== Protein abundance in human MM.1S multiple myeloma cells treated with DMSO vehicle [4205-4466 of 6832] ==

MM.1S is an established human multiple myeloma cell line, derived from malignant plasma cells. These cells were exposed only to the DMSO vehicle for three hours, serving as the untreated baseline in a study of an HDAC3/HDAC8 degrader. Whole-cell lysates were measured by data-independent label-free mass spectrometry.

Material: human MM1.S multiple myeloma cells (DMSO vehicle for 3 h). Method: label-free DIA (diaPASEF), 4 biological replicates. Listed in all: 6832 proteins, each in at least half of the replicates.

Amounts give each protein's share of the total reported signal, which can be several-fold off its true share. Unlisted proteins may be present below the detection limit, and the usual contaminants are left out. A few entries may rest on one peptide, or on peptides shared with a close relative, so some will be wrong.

LPCAT3 (Lysophospholipid acyltransferase 5): 23 ppm; UBE4B (Ubiquitin conjugation factor E4 B): 23 ppm; GNPNAT1 (Glucosamine 6-phosphate N-acetyltransferase): 23 ppm; FRMD8 (FERM domain-containing protein 8): 23 ppm; RASA4 (Ras GTPase-activating protein 4): 23 ppm; NCF1 (Neutrophil cytosol factor 1): 23 ppm; PPP2R5E (Serine/threonine-protein phosphatase 2A 56 kDa regulatory subunit epsilon isoform): 23 ppm; TEX10 (Testis-expressed protein 10): 23 ppm; UBQLN2 (Ubiquilin-2): 23 ppm; CHMP1B (Charged multivesicular body protein 1b): 23 ppm; ANAPC2 (Anaphase-promoting complex subunit 2): 23 ppm; SLAMF6 (SLAM family member 6): 23 ppm; POLR3E (DNA-directed RNA polymerase III subunit RPC5): 23 ppm; MFSD10 (Major facilitator superfamily domain-containing protein 10): 23 ppm; HINT3 (Adenosine 5'-monophosphoramidase HINT3): 23 ppm; CORO1B (Coronin-1B): 23 ppm; MTARC2 (Mitochondrial amidoxime reducing component 2): 23 ppm; CRYZL1 (Quinone oxidoreductase-like protein 1): 23 ppm; ALCAM (CD166 antigen): 23 ppm; DDX54 (ATP-dependent RNA helicase DDX54): 23 ppm; MARK2 (Serine/threonine-protein kinase MARK2): 23 ppm; TRMT61A (tRNA (adenine(58)-N(1))-methyltransferase catalytic subunit TRMT61A): 23 ppm; MIS12 (Protein MIS12 homolog): 23 ppm; ALG8 (Dolichyl pyrophosphate Glc1Man9GlcNAc2 alpha-1,3-glucosyltransferase): 23 ppm; PDK3 ([Pyruvate dehydrogenase (acetyl-transferring)] kinase isozyme 3, mitochondrial): 23 ppm; NPC1 (NPC intracellular cholesterol transporter 1): 23 ppm; ATP8A1 (Phospholipid-transporting ATPase IA): 23 ppm; ALG13 (UDP-N-acetylglucosamine transferase subunit ALG13): 23 ppm; UBP1 (Upstream-binding protein 1): 23 ppm.
TSEN34 (tRNA-splicing endonuclease subunit Sen34): 23 ppm; STAT5B (Signal transducer and activator of transcription 5B): 22 ppm; TRNT1 (CCA tRNA nucleotidyltransferase 1, mitochondrial): 22 ppm; GNG5 (Guanine nucleotide-binding protein G(I)/G(S)/G(O) subunit gamma-5): 22 ppm; GTSE1 (G2 and S phase-expressed protein 1): 22 ppm; ELOF1 (Transcription elongation factor 1 homolog): 22 ppm; TPM1 (Tropomyosin alpha-1 chain): 22 ppm; BRD8 (Bromodomain-containing protein 8): 22 ppm; CYLD (Ubiquitin carboxyl-terminal hydrolase CYLD): 22 ppm; DENND10 (DENN domain-containing protein 10): 22 ppm; ARHGEF18 (Rho guanine nucleotide exchange factor 18): 22 ppm; PALLD (Palladin): 22 ppm; SNIP1 (Smad nuclear-interacting protein 1): 22 ppm; CACTIN (Splicing factor Cactin): 22 ppm; RACGAP1 (Rac GTPase-activating protein 1): 22 ppm; TOM1L2 (TOM1-like protein 2): 22 ppm; GCLM (Glutamate--cysteine ligase regulatory subunit): 22 ppm; COQ4 (Ubiquinone biosynthesis protein COQ4 homolog, mitochondrial): 22 ppm; POLR2K (DNA-directed RNA polymerases I, II, and III subunit RPABC4): 22 ppm; TMEM179B (Transmembrane protein 179B): 22 ppm; SAMD9 (Sterile alpha motif domain-containing protein 9): 22 ppm; MARCKSL1 (MARCKS-related protein): 22 ppm; RAD1 (Cell cycle checkpoint protein RAD1): 22 ppm; MRPL30 (Large ribosomal subunit protein uL30m): 22 ppm; VPS50 (Syndetin): 22 ppm; INTS2 (Integrator complex subunit 2): 22 ppm; MRGBP (MRG/MORF4L-binding protein): 22 ppm; GRK6 (G protein-coupled receptor kinase 6): 22 ppm; ECE1 (Endothelin-converting enzyme 1): 22 ppm.
NTAN1 (Protein N-terminal asparagine amidohydrolase): 22 ppm; MED16 (Mediator of RNA polymerase II transcription subunit 16): 22 ppm; TMEM160 (Transmembrane protein 160): 22 ppm; KBTBD8 (Kelch repeat and BTB domain-containing protein 8): 22 ppm; UNK (RING finger protein unkempt homolog): 22 ppm; EIF3C (Eukaryotic translation initiation factor 3 subunit C): 22 ppm; EIF2AK3 (Eukaryotic translation initiation factor 2-alpha kinase 3): 22 ppm; MVK (Mevalonate kinase): 22 ppm; RIOK2 (Serine/threonine-protein kinase RIO2): 22 ppm; COQ7 (NADPH-dependent 3-demethoxyubiquinone 3-hydroxylase, mitochondrial): 22 ppm; TFDP1 (Transcription factor Dp-1): 22 ppm; NLRP7 (NACHT, LRR and PYD domains-containing protein 7): 22 ppm; CPTP (Ceramide-1-phosphate transfer protein): 22 ppm; PTCD1 (Pentatricopeptide repeat-containing protein 1, mitochondrial): 22 ppm; MRPL52 (Large ribosomal subunit protein mL52): 22 ppm; SPRYD3 (SPRY domain-containing protein 3): 22 ppm; CXXC1 (CXXC-type zinc finger protein 1): 22 ppm; FUCA2 (Plasma alpha-L-fucosidase): 22 ppm; PSME4 (Proteasome activator complex subunit 4): 22 ppm; DPYD (Dihydropyrimidine dehydrogenase [NADP(+)]): 22 ppm; PRAF2 (PRA1 family protein 2): 22 ppm; NAA20 (N-alpha-acetyltransferase 20): 22 ppm; B4GALT3 (Beta-1,4-galactosyltransferase 3): 22 ppm; NEDD4 (E3 ubiquitin-protein ligase NEDD4): 22 ppm; ZZEF1 (Zinc finger ZZ-type and EF-hand domain-containing protein 1): 22 ppm; DGCR8 (Microprocessor complex subunit DGCR8): 22 ppm; TUBGCP3 (Gamma-tubulin complex component 3): 22 ppm; MRPL57 (Large ribosomal subunit protein mL63): 22 ppm; STRN3 (Striatin-3): 22 ppm.
RAD51AP1 (RAD51-associated protein 1): 22 ppm; TRIOBP (TRIO and F-actin-binding protein): 22 ppm; FNTB (Protein farnesyltransferase subunit beta): 22 ppm; RABGGTA (Geranylgeranyl transferase type-2 subunit alpha): 22 ppm; PBX2 (Pre-B-cell leukemia transcription factor 2): 22 ppm; CCZ1B/CCZ1 (Vacuolar fusion protein CCZ1 homolog B): 22 ppm; TMEM161A (Transmembrane protein 161A): 22 ppm; FASTKD1 (FAST kinase domain-containing protein 1, mitochondrial): 22 ppm; DCP1A (mRNA-decapping enzyme 1A): 22 ppm; ZDHHC13 (Palmitoyltransferase ZDHHC13): 22 ppm; ITSN1 (Intersectin-1): 22 ppm; PPP1R10 (Serine/threonine-protein phosphatase 1 regulatory subunit 10): 22 ppm; BPHL (Serine hydrolase BPHL): 22 ppm; HDDC3 (Guanosine-3',5'-bis(diphosphate) 3'-pyrophosphohydrolase MESH1): 22 ppm; TAPBPL (Tapasin-related protein): 22 ppm; HLCS (Biotin--protein ligase): 22 ppm; PRXL2A (Peroxiredoxin-like 2A): 22 ppm; NOPCHAP1 (NOP protein chaperone 1): 22 ppm; ORC3 (Origin recognition complex subunit 3): 22 ppm; CPPED1 (Serine/threonine-protein phosphatase CPPED1): 21 ppm; PI4K2B (Phosphatidylinositol 4-kinase type 2-beta): 21 ppm; KXD1 (KxDL motif-containing protein 1): 21 ppm; CYHR1: 21 ppm; C1GALT1 (Glycoprotein-N-acetylgalactosamine 3-beta-galactosyltransferase 1): 21 ppm; PARP4 (Protein mono-ADP-ribosyltransferase PARP4): 21 ppm; POLRMT (DNA-directed RNA polymerase, mitochondrial): 21 ppm; PHF10 (PHD finger protein 10): 21 ppm; CCDC25 (Coiled-coil domain-containing protein 25): 21 ppm; GSPT2 (Eukaryotic peptide chain release factor GTP-binding subunit ERF3B): 21 ppm.
EEF1AKMT2 (EEF1A lysine methyltransferase 2): 21 ppm; PRKCD (Protein kinase C delta type): 21 ppm; COMMD5 (COMM domain-containing protein 5): 21 ppm; MTRR (Methionine synthase reductase): 21 ppm; ESAM (Endothelial cell-selective adhesion molecule): 21 ppm; GNE (Bifunctional UDP-N-acetylglucosamine 2-epimerase/N-acetylmannosamine kinase): 21 ppm; KIF4A (Chromosome-associated kinesin KIF4A): 21 ppm; PDCD11 (Protein RRP5 homolog): 21 ppm; VCL (Vinculin): 21 ppm; SIL1 (Nucleotide exchange factor SIL1): 21 ppm; PRMT3 (Protein arginine N-methyltransferase 3): 21 ppm; RPL26L1 (Ribosomal protein uL24-like): 21 ppm; R3HDM1 (R3H domain-containing protein 1): 21 ppm; MRFAP1 (MORF4 family-associated protein 1): 21 ppm; MIPEP (Mitochondrial intermediate peptidase): 21 ppm; CYBA (Cytochrome b-245 light chain): 21 ppm; BAG3 (BAG family molecular chaperone regulator 3): 21 ppm; CREG1 (Protein CREG1): 21 ppm; EAPP (E2F-associated phosphoprotein): 21 ppm; TGOLN2 (Trans-Golgi network integral membrane protein 2): 21 ppm; ENDOD1 (Endonuclease domain-containing 1 protein): 21 ppm; TAF5 (Transcription initiation factor TFIID subunit 5): 21 ppm; UACA (Uveal autoantigen with coiled-coil domains and ankyrin repeats): 21 ppm; PARL (Presenilin-associated rhomboid-like protein, mitochondrial): 21 ppm; TIMP1 (Metalloproteinase inhibitor 1): 21 ppm; SCARB1 (Scavenger receptor class B member 1): 21 ppm; MYCBP2 (E3 ubiquitin-protein ligase MYCBP2): 21 ppm; INTS1 (Integrator complex subunit 1): 21 ppm; JAKMIP1 (Janus kinase and microtubule-interacting protein 1): 21 ppm.
CHAC2 (Glutathione-specific gamma-glutamylcyclotransferase 2): 21 ppm; NCF2 (Neutrophil cytosol factor 2): 21 ppm; MEN1 (Menin): 21 ppm; DDX51 (ATP-dependent RNA helicase DDX51): 21 ppm; ANTKMT (Adenine nucleotide translocase lysine N-methyltransferase): 21 ppm; COG5 (Conserved oligomeric Golgi complex subunit 5): 21 ppm; GFER (FAD-linked sulfhydryl oxidase ALR): 21 ppm; VPS41 (Vacuolar protein sorting-associated protein 41 homolog): 21 ppm; TUT7 (Terminal uridylyltransferase 7): 21 ppm; CLCN3 (H(+)/Cl(-) exchange transporter 3): 21 ppm; TRAPPC13 (Trafficking protein particle complex subunit 13): 21 ppm; TIMP2 (Metalloproteinase inhibitor 2): 21 ppm; UCKL1 (Uridine-cytidine kinase-like 1): 21 ppm; MOCS2 (Molybdopterin synthase catalytic subunit): 21 ppm; RAD9A (Cell cycle checkpoint control protein RAD9A): 21 ppm; PPP1R11 (E3 ubiquitin-protein ligase PPP1R11): 21 ppm; DAXX (Death domain-associated protein 6): 21 ppm; CRADD (Death domain-containing protein CRADD): 21 ppm; E2F4 (Transcription factor E2F4): 21 ppm; HDAC6 (Protein deacetylase HDAC6): 21 ppm; ARFGEF3 (Brefeldin A-inhibited guanine nucleotide-exchange protein 3): 21 ppm; CACHD1 (VWFA and cache domain-containing protein 1): 21 ppm; SEC22A (Vesicle-trafficking protein SEC22a): 21 ppm; RARS2 (Probable arginine--tRNA ligase, mitochondrial): 21 ppm; TBC1D22A (TBC1 domain family member 22A): 21 ppm; PSD4 (PH and SEC7 domain-containing protein 4): 21 ppm; CSNK1E (Casein kinase I isoform epsilon): 21 ppm; EIF2AK4 (eIF-2-alpha kinase GCN2): 21 ppm; MBOAT1 (Membrane-bound glycerophospholipid O-acyltransferase 1): 21 ppm.
SPNS1 (Protein spinster homolog 1): 21 ppm; UQCC3 (Ubiquinol-cytochrome-c reductase complex assembly factor 3): 21 ppm; SGF29 (SAGA-associated factor 29): 21 ppm; MRPL33 (Large ribosomal subunit protein bL33m): 21 ppm; SPPL2B (Signal peptide peptidase-like 2B): 21 ppm; CLCN7 (H(+)/Cl(-) exchange transporter 7): 21 ppm; SELENOK (Selenoprotein K): 21 ppm; CHEK1 (Serine/threonine-protein kinase Chk1): 21 ppm; ARFRP1 (ADP-ribosylation factor-related protein 1): 21 ppm; NOTCH2NLB/NOTCH2NLC/NOTCH2NLA (Notch homolog 2 N-terminal-like protein B): 21 ppm; KTN1 (Kinectin): 21 ppm; GPD1L (Glycerol-3-phosphate dehydrogenase 1-like protein): 21 ppm; S100A10 (Protein S100-A10): 21 ppm; ARK2N (Protein ARK2N): 21 ppm; TMEM223 (Transmembrane protein 223): 21 ppm; CCDC167 (Coiled-coil domain-containing protein 167): 21 ppm; CD200R1 (Cell surface glycoprotein CD200 receptor 1): 21 ppm; WAPL (Wings apart-like protein homolog): 20 ppm; KLHL6 (Kelch-like protein 6): 20 ppm; URB2 (Unhealthy ribosome biogenesis protein 2 homolog): 20 ppm; MMS19 (MMS19 nucleotide excision repair protein homolog): 20 ppm; DNAJC17 (DnaJ homolog subfamily C member 17): 20 ppm; PRKAB1 (5'-AMP-activated protein kinase subunit beta-1): 20 ppm; LRPAP1 (Alpha-2-macroglobulin receptor-associated protein): 20 ppm; NCKIPSD (NCK-interacting protein with SH3 domain): 20 ppm; SELENOS (Selenoprotein S): 20 ppm; SLC39A10 (Zinc transporter ZIP10): 20 ppm; COG2 (Conserved oligomeric Golgi complex subunit 2): 20 ppm; CASC3 (Protein CASC3): 20 ppm.
GGACT (Gamma-glutamylaminecyclotransferase): 20 ppm; STXBP1 (Syntaxin-binding protein 1): 20 ppm; MIB1 (E3 ubiquitin-protein ligase MIB1): 20 ppm; PLBD2 (Putative phospholipase B-like 2): 20 ppm; SCAF1 (Splicing factor, arginine/serine-rich 19): 20 ppm; POLR3C (DNA-directed RNA polymerase III subunit RPC3): 20 ppm; STAM2 (Signal transducing adapter molecule 2): 20 ppm; PRCP (Lysosomal Pro-X carboxypeptidase): 20 ppm; TBC1D9B (TBC1 domain family member 9B): 20 ppm; RCAN1 (Calcipressin-1): 20 ppm; PIGO (GPI ethanolamine phosphate transferase 3, catalytic subunit): 20 ppm; SFXN4 (Sideroflexin-4): 20 ppm; CCDC127 (Coiled-coil domain-containing protein 127): 20 ppm; NUP42 (Nucleoporin NUP42): 20 ppm; DNAJC21 (DnaJ homolog subfamily C member 21): 20 ppm; CRAT (Carnitine O-acetyltransferase): 20 ppm; TIFA (TRAF-interacting protein with FHA domain-containing protein A): 20 ppm; TYW3 (tRNA wybutosine-synthesizing protein 3 homolog): 20 ppm; MAP3K4 (Mitogen-activated protein kinase kinase kinase 4): 20 ppm; ABRAXAS2 (BRISC complex subunit Abraxas 2): 20 ppm; CENPF (Centromere protein F): 20 ppm; NOP14 (Nucleolar protein 14): 20 ppm; NOC3L (Nucleolar complex protein 3 homolog): 20 ppm; LSM5 (U6 snRNA-associated Sm-like protein LSm5): 20 ppm; HUS1 (Checkpoint protein HUS1): 20 ppm; SLAIN1 (SLAIN motif-containing protein 1): 20 ppm; DERL3 (Derlin-3): 20 ppm; RAVER2 (Ribonucleoprotein PTB-binding 2): 20 ppm; DUSP22 (Dual specificity protein phosphatase 22): 20 ppm.
ZZZ3 (ZZ-type zinc finger-containing protein 3): 20 ppm; RMI2 (RecQ-mediated genome instability protein 2): 20 ppm; LRRC57 (Leucine-rich repeat-containing protein 57): 20 ppm; SLC7A6 (Y+L amino acid transporter 2): 20 ppm; CCDC117 (Coiled-coil domain-containing protein 117): 20 ppm; BSCL2 (Seipin): 20 ppm; GTPBP3 (5-taurinomethyluridine-[tRNA] synthase subunit GTPB3, mitochondrial): 20 ppm; WDR6 (tRNA (34-2'-O)-methyltransferase regulator WDR6): 20 ppm; OTUD4 (OTU domain-containing protein 4): 20 ppm; AP1S3 (AP-1 complex subunit sigma-3): 20 ppm; MELTF (Melanotransferrin): 20 ppm; GEMIN6 (Gem-associated protein 6): 20 ppm; DENND4C (DENN domain-containing protein 4C): 20 ppm; HOOK3 (Protein Hook homolog 3): 20 ppm; SLC39A14 (Metal cation symporter ZIP14): 20 ppm; DNAJB9 (DnaJ homolog subfamily B member 9): 20 ppm; NME4 (Nucleoside diphosphate kinase, mitochondrial): 20 ppm; WRAP53 (Telomerase Cajal body protein 1): 20 ppm; PPP2R5A (Serine/threonine-protein phosphatase 2A 56 kDa regulatory subunit alpha isoform): 20 ppm; INCENP (Inner centromere protein): 20 ppm; XPA (DNA repair protein complementing XP-A cells): 20 ppm; ASL (Argininosuccinate lyase): 20 ppm; ING3 (Inhibitor of growth protein 3): 20 ppm; CD40 (Tumor necrosis factor receptor superfamily member 5): 20 ppm; SCAF8 (SR-related and CTD-associated factor 8): 20 ppm; DSCC1 (Sister chromatid cohesion protein DCC1): 20 ppm; TAF8 (Transcription initiation factor TFIID subunit 8): 20 ppm; RAPGEF6 (Rap guanine nucleotide exchange factor 6): 20 ppm; GSTZ1 (Maleylacetoacetate isomerase): 20 ppm.
GEMIN8 (Gem-associated protein 8): 20 ppm.